PA0118, 2-hydroxychromene-2-carboxylate isomerase, Pseudomonas aeruginosa [Q9I714]

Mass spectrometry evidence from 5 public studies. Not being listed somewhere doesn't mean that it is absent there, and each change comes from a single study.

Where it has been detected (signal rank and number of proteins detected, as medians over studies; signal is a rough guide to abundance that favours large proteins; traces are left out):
cultured cells	no. 2200 of 3800 (4 studies, 1500 to 2600)

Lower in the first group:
Pseudomonas aeruginosa cultured in LB medium to early stationary phase; oxaborole-resistant mutant 10 vs wild type: 1.6× (n=4)
Pseudomonas aeruginosa cultured in LB medium to early stationary phase; oxaborole-resistant mutant 11 vs wild type: 1.7× (n=4)